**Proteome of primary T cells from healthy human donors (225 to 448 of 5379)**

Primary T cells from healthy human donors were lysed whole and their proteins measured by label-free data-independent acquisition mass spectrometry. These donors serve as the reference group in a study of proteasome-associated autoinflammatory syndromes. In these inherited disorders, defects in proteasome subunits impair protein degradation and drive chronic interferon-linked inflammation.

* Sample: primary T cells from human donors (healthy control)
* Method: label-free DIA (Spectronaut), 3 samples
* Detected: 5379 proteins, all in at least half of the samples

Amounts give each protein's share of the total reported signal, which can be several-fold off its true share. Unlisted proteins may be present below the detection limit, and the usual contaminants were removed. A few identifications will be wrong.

| rank | gene | description | share (%) |
| --- | --- | --- | --- |
| 225 | RPS21 | Small ribosomal subunit protein eS21 | 0.058 |
| 226 | SRSF7 | Serine/arginine-rich splicing factor 7 | 0.058 |
| 227 | COX5B | Cytochrome c oxidase subunit 5B, mitochondrial | 0.057 |
| 228 | RPS7 | Small ribosomal subunit protein eS7 | 0.057 |
| 229 | TMSB4X | Thymosin beta-4 | 0.057 |
| 230 | CAPG | Macrophage-capping protein | 0.057 |
| 231 | CCT2 | T-complex protein 1 subunit beta | 0.056 |
| 232 | RPL27 | Large ribosomal subunit protein eL27 | 0.056 |
| 233 | HSPA9 | Stress-70 protein, mitochondrial | 0.056 |
| 234 | RPS11 | Small ribosomal subunit protein uS17 | 0.056 |
| 235 | PRDX3 | Thioredoxin-dependent peroxide reductase, mitochondrial | 0.056 |
| 236 | VDAC2 | Non-selective voltage-gated ion channel VDAC2 | 0.055 |
| 237 | RPL35A | Large ribosomal subunit protein eL33 | 0.055 |
| 238 | SAMHD1 | Deoxynucleoside triphosphate triphosphohydrolase SAMHD1 | 0.055 |
| 239 | S100A10 | Protein S100-A10 | 0.055 |
| 240 | HNRNPF | Heterogeneous nuclear ribonucleoprotein F | 0.055 |
| 241 | UBA1 | Ubiquitin-like modifier-activating enzyme 1 | 0.055 |
| 242 | FUBP1 | Far upstream element-binding protein 1 | 0.054 |
| 243 | MIF | Macrophage migration inhibitory factor | 0.054 |
| 244 | H1-10 | Histone H1.10 | 0.054 |
| 245 | CCT4 | T-complex protein 1 subunit delta | 0.053 |
| 246 | SHMT2 | Serine hydroxymethyltransferase, mitochondrial | 0.053 |
| 247 | YWHAG | 14-3-3 protein gamma | 0.052 |
| 248 | DHX9 | ATP-dependent RNA helicase A | 0.052 |
| 249 | ERO1A | ERO1-like protein alpha | 0.052 |
| 250 | RPL38 | Large ribosomal subunit protein eL38 | 0.052 |
| 251 | NASP | Nuclear autoantigenic sperm protein | 0.051 |
| 252 | ARPC3 | Actin-related protein 2/3 complex subunit 3 | 0.051 |
| 253 | SRSF3 | Serine/arginine-rich splicing factor 3 | 0.051 |
| 254 | ARPC5 | Actin-related protein 2/3 complex subunit 5 | 0.051 |
| 255 | RPS25 | Small ribosomal subunit protein eS25 | 0.051 |
| 256 | PSMA6 | Proteasome subunit alpha type-6 | 0.051 |
| 257 | RPS5 | Small ribosomal subunit protein uS7 | 0.05 |
| 258 | PCNA | Proliferating cell nuclear antigen | 0.049 |
| 259 | CCT5 | T-complex protein 1 subunit epsilon | 0.049 |
| 260 | RPL5 | Large ribosomal subunit protein uL18 | 0.049 |
| 261 | RPS16 | Small ribosomal subunit protein uS9 | 0.049 |
| 262 | ITGAL | Integrin alpha-L | 0.049 |
| 263 | CTSD | Cathepsin D | 0.049 |
| 264 | SNRPD2 | Small nuclear ribonucleoprotein Sm D2 | 0.049 |
| 265 | SEPTIN9 | Septin-9 | 0.048 |
| 266 | BAX | Apoptosis regulator BAX | 0.048 |
| 267 | PTPRCAP | Protein tyrosine phosphatase receptor type C-associated protein | 0.048 |
| 268 | PNP | Purine nucleoside phosphorylase | 0.048 |
| 269 | RPN1 | Dolichyl-diphosphooligosaccharide--protein glycosyltransferase subunit 1 | 0.048 |
| 270 | FERMT3 | Fermitin family homolog 3 | 0.047 |
| 271 | TCP1 | T-complex protein 1 subunit alpha | 0.047 |
| 272 | ALDOC | Fructose-bisphosphate aldolase C | 0.047 |
| 273 | HNRNPR | Heterogeneous nuclear ribonucleoprotein R | 0.047 |
| 274 | TLN1 | Talin-1 | 0.047 |
| 275 | RANBP1 | Ran-specific GTPase-activating protein | 0.046 |
| 276 | CCT6A | T-complex protein 1 subunit zeta | 0.046 |
| 277 | RPL35 | Large ribosomal subunit protein uL29 | 0.046 |
| 278 | FKBP1A | Peptidyl-prolyl cis-trans isomerase FKBP1A | 0.046 |
| 279 | ROCK1 | Rho-associated protein kinase 1 | 0.046 |
| 280 | ATP1A1 | Sodium/potassium-transporting ATPase subunit alpha-1 | 0.046 |
| 281 | KHDRBS1 | KH domain-containing, RNA-binding, signal transduction-associated protein 1 | 0.046 |
| 282 | HLA-DRA | HLA class II histocompatibility antigen, DR alpha chain | 0.045 |
| 283 | PDIA4 | Protein disulfide-isomerase A4 | 0.045 |
| 284 | EVL | Ena/VASP-like protein | 0.045 |
| 285 | ACAA2 | 3-ketoacyl-CoA thiolase, mitochondrial | 0.045 |
| 286 | PHB1 | Prohibitin 1 | 0.045 |
| 287 | PHB2 | Prohibitin-2 | 0.044 |
| 288 | PPP1CA | Serine/threonine-protein phosphatase PP1-alpha catalytic subunit | 0.044 |
| 289 | AK2 | Adenylate kinase 2, mitochondrial | 0.044 |
| 290 | FLNB | Filamin-B | 0.044 |
| 291 | ILF3 | Interleukin enhancer-binding factor 3 | 0.044 |
| 292 | CBX3 | Chromobox protein homolog 3 | 0.044 |
| 293 | GANAB | Neutral alpha-glucosidase AB | 0.044 |
| 294 | EEF1B2 | Elongation factor 1-beta | 0.044 |
| 295 | CNN2 | Calponin-2 | 0.044 |
| 296 | HP1BP3 | Heterochromatin protein 1-binding protein 3 | 0.043 |
| 297 | CD74 | HLA class II histocompatibility antigen gamma chain | 0.043 |
| 298 | GNB2 | Guanine nucleotide-binding protein G(I)/G(S)/G(T) subunit beta-2 | 0.043 |
| 299 | GSTK1 | Glutathione S-transferase kappa 1 | 0.043 |
| 300 | PSMA3 | Proteasome subunit alpha type-3 | 0.042 |
| 301 | UBE2V1 | Ubiquitin-conjugating enzyme E2 variant 1 | 0.042 |
| 302 | RPS10 | Small ribosomal subunit protein eS10 | 0.042 |
| 303 | PEBP1 | Phosphatidylethanolamine-binding protein 1 | 0.042 |
| 304 | HDGF | Hepatoma-derived growth factor | 0.041 |
| 305 | ACADVL | Very long-chain specific acyl-CoA dehydrogenase, mitochondrial | 0.041 |
| 306 | KPNB1 | Importin subunit beta-1 | 0.041 |
| 307 | IDH2 | Isocitrate dehydrogenase [NADP], mitochondrial | 0.041 |
| 308 | PSMA5 | Proteasome subunit alpha type-5 | 0.04 |
| 309 | RPL29 | Large ribosomal subunit protein eL29 | 0.04 |
| 310 | EIF4A3 | Eukaryotic initiation factor 4A-III | 0.04 |
| 311 | SRI | Sorcin | 0.04 |
| 312 | UBE2L3 | Ubiquitin-conjugating enzyme E2 L3 | 0.04 |
| 313 | COX4I1 | Cytochrome c oxidase subunit 4 isoform 1, mitochondrial | 0.04 |
| 314 | RALY | RNA-binding protein Raly | 0.04 |
| 315 | CAPN2 | Calpain-2 catalytic subunit | 0.04 |
| 316 | EWSR1 | RNA-binding protein EWS | 0.039 |
| 317 | DBI | Acyl-CoA-binding protein | 0.039 |
| 318 | RPL26 | Large ribosomal subunit protein uL24 | 0.039 |
| 319 | ARL6IP5 | PRA1 family protein 3 | 0.039 |
| 320 | TUBA3C/TUBA3D | Tubulin alpha-3C chain | 0.039 |
| 321 | RPL24 | Large ribosomal subunit protein eL24 | 0.039 |
| 322 | TXNRD1 | Thioredoxin reductase 1, cytoplasmic | 0.039 |
| 323 | DDX3X | ATP-dependent RNA helicase DDX3X | 0.039 |
| 324 | CSTB | Cystatin-B | 0.038 |
| 325 | KHSRP | Far upstream element-binding protein 2 | 0.038 |
| 326 | RPL9 | Large ribosomal subunit protein uL6 | 0.038 |
| 327 | SEPTIN7 | Septin-7 | 0.038 |
| 328 | MVP | Major vault protein | 0.038 |
| 329 | RPL13A | Large ribosomal subunit protein uL13 | 0.038 |
| 330 | PABPC1 | Polyadenylate-binding protein 1 | 0.037 |
| 331 | RPS15A | Small ribosomal subunit protein uS8 | 0.037 |
| 332 | ERP29 | Endoplasmic reticulum resident protein 29 | 0.037 |
| 333 | HK1 | Hexokinase-1 | 0.037 |
| 334 | LBR | Delta(14)-sterol reductase LBR | 0.037 |
| 335 | RPS24 | Small ribosomal subunit protein eS24 | 0.037 |
| 336 | ESYT1 | Extended synaptotagmin-1 | 0.037 |
| 337 | RECQL | ATP-dependent DNA helicase Q1 | 0.037 |
| 338 | RBMX | RNA-binding motif protein, X chromosome | 0.037 |
| 339 | DDX5 | Probable ATP-dependent RNA helicase DDX5 | 0.036 |
| 340 | PSMB1 | Proteasome subunit beta type-1 | 0.036 |
| 341 | PARP1 | Poly [ADP-ribose] polymerase 1 | 0.036 |
| 342 | SARNP | SAP domain-containing ribonucleoprotein | 0.036 |
| 343 | ACO2 | Aconitate hydratase, mitochondrial | 0.036 |
| 344 | MATR3 | Matrin-3 | 0.036 |
| 345 | SERBP1 | SERPINE1 mRNA-binding protein 1 | 0.035 |
| 346 | CCT3 | T-complex protein 1 subunit gamma | 0.035 |
| 347 | HINT1 | Adenosine 5'-monophosphoramidase HINT1 | 0.035 |
| 348 | RPN2 | Dolichyl-diphosphooligosaccharide--protein glycosyltransferase subunit 2 | 0.035 |
| 349 | ALOX5AP | Arachidonate 5-lipoxygenase-activating protein | 0.035 |
| 350 | RPS17 | Small ribosomal subunit protein eS17 | 0.035 |
| 351 | SF3B2 | Splicing factor 3B subunit 2 | 0.035 |
| 352 | HLA-C | HLA class I histocompatibility antigen, C alpha chain | 0.034 |
| 353 | PPP2R1A | Serine/threonine-protein phosphatase 2A 65 kDa regulatory subunit A alpha isoform | 0.034 |
| 354 | PRDX5 | Peroxiredoxin-5, mitochondrial | 0.034 |
| 355 | PTBP1 | Polypyrimidine tract-binding protein 1 | 0.034 |
| 356 | CS | Citrate synthase, mitochondrial | 0.034 |
| 357 | SEC61B | Protein transport protein Sec61 subunit beta | 0.034 |
| 358 | PRKCSH | Glucosidase 2 subunit beta | 0.034 |
| 359 | S100A11 | Protein S100-A11 | 0.034 |
| 360 | RPL10 | Large ribosomal subunit protein uL16 | 0.034 |
| 361 | DBNL | Drebrin-like protein | 0.034 |
| 362 | YARS1 | Tyrosine--tRNA ligase, cytoplasmic | 0.034 |
| 363 | DEK | Protein DEK | 0.034 |
| 364 | GLUD1 | Glutamate dehydrogenase 1, mitochondrial | 0.034 |
| 365 | DDX17 | Probable ATP-dependent RNA helicase DDX17 | 0.034 |
| 366 | PSAT1 | Phosphoserine aminotransferase | 0.033 |
| 367 | ELAVL1 | ELAV-like protein 1 | 0.033 |
| 368 | NUDC | Nuclear migration protein nudC | 0.033 |
| 369 | SND1 | Staphylococcal nuclease domain-containing protein 1 | 0.033 |
| 370 | DPP4 | Dipeptidyl peptidase 4 | 0.033 |
| 371 | SRSF4 | Serine/arginine-rich splicing factor 4 | 0.033 |
| 372 | ANP32B | Acidic leucine-rich nuclear phosphoprotein 32 family member B | 0.033 |
| 373 | TUFM | Elongation factor Tu, mitochondrial | 0.033 |
| 374 | ATP5PD | ATP synthase peripheral stalk subunit d, mitochondrial | 0.033 |
| 375 | SEPTIN11 | Septin-11 | 0.032 |
| 376 | RBM8A | RNA-binding protein 8A | 0.032 |
| 377 | FBL | rRNA 2'-O-methyltransferase fibrillarin | 0.032 |
| 378 | SRSF2 | Serine/arginine-rich splicing factor 2 | 0.032 |
| 379 | MTHFD1 | C-1-tetrahydrofolate synthase, cytoplasmic | 0.032 |
| 380 | ANP32A | Acidic leucine-rich nuclear phosphoprotein 32 family member A | 0.032 |
| 381 | HNRNPUL2 | Heterogeneous nuclear ribonucleoprotein U-like protein 2 | 0.032 |
| 382 | NDUFA4 | Cytochrome c oxidase subunit NDUFA4 | 0.032 |
| 383 | MT-CO2 | Cytochrome c oxidase subunit 2 | 0.032 |
| 384 | RPS23 | Small ribosomal subunit protein uS12 | 0.031 |
| 385 | MAPRE1 | Microtubule-associated protein RP/EB family member 1 | 0.031 |
| 386 | APRT | Adenine phosphoribosyltransferase | 0.031 |
| 387 | WAS | Actin nucleation-promoting factor WAS | 0.031 |
| 388 | KCNAB2 | Voltage-gated potassium channel subunit beta-2 | 0.031 |
| 389 | PLEC | Plectin | 0.031 |
| 390 | LMAN2 | Vesicular integral-membrane protein VIP36 | 0.031 |
| 391 | EIF2S1 | Eukaryotic translation initiation factor 2 subunit 1 | 0.031 |
| 392 | CYRIB | CYFIP-related Rac1 interactor B | 0.031 |
| 393 | CDC37 | Hsp90 co-chaperone Cdc37 | 0.031 |
| 394 | RPS27 | Small ribosomal subunit protein eS27 | 0.031 |
| 395 | RPS15 | Small ribosomal subunit protein uS19 | 0.031 |
| 396 | PRDX6 | Peroxiredoxin-6 | 0.031 |
| 397 | ST13 | Hsc70-interacting protein | 0.03 |
| 398 | RPL34 | Large ribosomal subunit protein eL34 | 0.03 |
| 399 | G6PD | Glucose-6-phosphate 1-dehydrogenase | 0.03 |
| 400 | DDOST | Dolichyl-diphosphooligosaccharide--protein glycosyltransferase 48 kDa subunit | 0.03 |
| 401 | ARHGEF1 | Rho guanine nucleotide exchange factor 1 | 0.03 |
| 402 | TRIM28 | Transcription intermediary factor 1-beta | 0.03 |
| 403 | RAB5A | Ras-related protein Rab-5A | 0.03 |
| 404 | PSMB9 | Proteasome subunit beta type-9 | 0.03 |
| 405 | HNRNPDL | Heterogeneous nuclear ribonucleoprotein D-like | 0.03 |
| 406 | UBE2I | SUMO-conjugating enzyme UBC9 | 0.03 |
| 407 | PSMB8 | Proteasome subunit beta type-8 | 0.03 |
| 408 | ECH1 | Delta(3,5)-Delta(2,4)-dienoyl-CoA isomerase, mitochondrial | 0.03 |
| 409 | CD44 | CD44 antigen | 0.029 |
| 410 | IFI16 | Gamma-interferon-inducible protein 16 | 0.029 |
| 411 | FDPS | Farnesyl pyrophosphate synthase | 0.029 |
| 412 | TMEM109 | Voltage-gated monoatomic cation channel TMEM109 | 0.029 |
| 413 | PSMA4 | Proteasome subunit alpha type-4 | 0.029 |
| 414 | RPS29 | Small ribosomal subunit protein uS14 | 0.029 |
| 415 | GNG2 | Guanine nucleotide-binding protein G(I)/G(S)/G(O) subunit gamma-2 | 0.029 |
| 416 | PTPN6 | Tyrosine-protein phosphatase non-receptor type 6 | 0.029 |
| 417 | PAICS | Bifunctional phosphoribosylaminoimidazole carboxylase/phosphoribosylaminoimidazole succinocarboxamide synthetase | 0.029 |
| 418 | SNRPD3 | Small nuclear ribonucleoprotein Sm D3 | 0.029 |
| 419 | ALYREF | THO complex subunit 4 | 0.028 |
| 420 | RPL36A/RPL36AL | Large ribosomal subunit protein eL42 | 0.028 |
| 421 | ANP32E | Acidic leucine-rich nuclear phosphoprotein 32 family member E | 0.028 |
| 422 | NACA | Nascent polypeptide-associated complex subunit alpha, muscle-specific form | 0.028 |
| 423 | WIPF1 | WAS/WASL-interacting protein family member 1 | 0.028 |
| 424 | LRRFIP1 | Leucine-rich repeat flightless-interacting protein 1 | 0.028 |
| 425 | RAD23B | UV excision repair protein RAD23 homolog B | 0.028 |
| 426 | VDAC3 | Non-selective voltage-gated ion channel VDAC3 | 0.028 |
| 427 | ZYX | Zyxin | 0.028 |
| 428 | HMGA1 | High mobility group protein HMG-I/HMG-Y | 0.028 |
| 429 | HDAC1 | Histone deacetylase 1 | 0.028 |
| 430 | AHCY | Adenosylhomocysteinase | 0.028 |
| 431 | ATP5F1D | ATP synthase F(1) complex subunit delta, mitochondrial | 0.027 |
| 432 | CDC42 | Cell division control protein 42 homolog | 0.027 |
| 433 | CTSC | Dipeptidyl peptidase 1 | 0.027 |
| 434 | DIAPH1 | Protein diaphanous homolog 1 | 0.027 |
| 435 | NEDD8 | Ubiquitin-like protein NEDD8 | 0.027 |
| 436 | DARS1 | Aspartate--tRNA ligase, cytoplasmic | 0.027 |
| 437 | STAT1 | Signal transducer and activator of transcription 1-alpha/beta | 0.027 |
| 438 | LMAN1 | Protein ERGIC-53 | 0.027 |
| 439 | GOT2 | Aspartate aminotransferase, mitochondrial | 0.027 |
| 440 | SLC25A5 | ADP/ATP translocase 2 | 0.027 |
| 441 | SNRNP70 | U1 small nuclear ribonucleoprotein 70 kDa | 0.027 |
| 442 | SERPINB1 | Leukocyte elastase inhibitor | 0.026 |
| 443 | ILF2 | Interleukin enhancer-binding factor 2 | 0.026 |
| 444 | CAPN1 | Calpain-1 catalytic subunit | 0.026 |
| 445 | TAP1 | Antigen peptide transporter 1 | 0.026 |
| 446 | SYNE1 | Nesprin-1 | 0.026 |
| 447 | DYNC1H1 | Cytoplasmic dynein 1 heavy chain 1 | 0.026 |
| 448 | ATP5PB | ATP synthase peripheral stalk subunit b, mitochondrial | 0.026 |